**Homo sapiens Putative annexin A2-like protein (ANXA2P2)**

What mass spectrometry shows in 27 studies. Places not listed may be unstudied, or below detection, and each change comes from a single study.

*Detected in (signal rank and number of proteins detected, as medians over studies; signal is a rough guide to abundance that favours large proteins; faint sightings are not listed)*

  aortic smooth muscle cells — no. 6 of 5300 (1 study)
  HFFF-TERT fibroblasts (Homo sapiens with human cytomegalovirus) — no. 25 of 5800 (1 study)
  Caki-1 cells — no. 19 of 2200 (1 study)
  glioblastoma primary cells — no. 40 of 3200 (1 study)
  SiHa cells — no. 49 of 1400 (1 study)
  spleen — no. 140 of 3200 (1 study)
  medulloblastoma — no. 300 of 7200 (1 study)
  SK-OV-3 cells — no. 130 of 1300 (2 studies, 49 to 210)
  C-33 A cells — no. 150 of 1400 (1 study)
  OCI cells — no. 250 of 2900 (1 study)
  lymphoma cell lines — no. 660 of 9100 (1 study)
  pancreatic cancer cell lines — no. 410 of 3500 (1 study)
  MO3.13 cells — no. 480 of 1400 (2 studies, 200 to 770)
  lymph node — no. 590 of 2000 (1 study)
  thyroid — no. 640 of 1900 (1 study)
  B-ALL cells — no. 900 of 1800 (1 study)
  LPS141 cells — no. 4800 of 8200 (1 study)
  SK-MEL-147 cells — no. 4800 of 8000 (1 study)
  NCI-H1975 cells — no. 5500 of 7900 (1 study)

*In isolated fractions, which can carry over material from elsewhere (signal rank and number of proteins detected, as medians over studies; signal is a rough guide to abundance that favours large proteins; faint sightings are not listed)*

  MRC-5 cells, membranes — no. 46 of 870 (1 study)
  H69AR cells, membranes — no. 68 of 830 (1 study)
  pancreatic cancer cell lines, culture medium — no. 140 of 1800 (1 study)
  HEK293 cells, soluble fraction — no. 250 of 4300 (1 study)
  myotubes, culture medium — no. 220 of 2500 (1 study)
  pancreatic cancer cell lines, cell surface — no. 290 of 3600 (1 study)
  NCI-H358 cells in decellularized lung scaffold, extracellular matrix extract (Homo sapiens with Rattus norvegicus) — no. 310 of 3000 (1 study)
  pancreatic cancer cell lines, nucleus — no. 610 of 2800 (1 study)
  Man-13 embryonic stem cells, culture medium — no. 550 of 2300 (1 study)

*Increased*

  subarachnoid hemorrhage vs control, in cerebrospinal fluid from human patients: 1.4-fold (n=4)
  palbociclib alone (enlarged) vs palbociclib plus Torin1 for 6 days, in human RPE1 cells arrested in G1 with palbociclib: 1.3-fold (n=3)
  hypospermatogenesis vs obstructive azoospermia with normal spermatogenesis, in formalin-fixed paraffin-embedded testis biopsies from men with azoospermia: 5.9-fold (n=9)
  Sertoli cell only syndrome vs obstructive azoospermia with normal spermatogenesis, in formalin-fixed paraffin-embedded testis biopsies from men with azoospermia: 11-fold (n=9)

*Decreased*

  lesional psoriasis skin vs healthy control skin, in laser-microdissected inner epidermis (excluding stratum corneum) of human skin biopsies: 1.6-fold (n=8)

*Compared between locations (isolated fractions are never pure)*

  MCF-7 vs HEK293 cells, in Homo sapiens: 2.3-fold higher (n=3)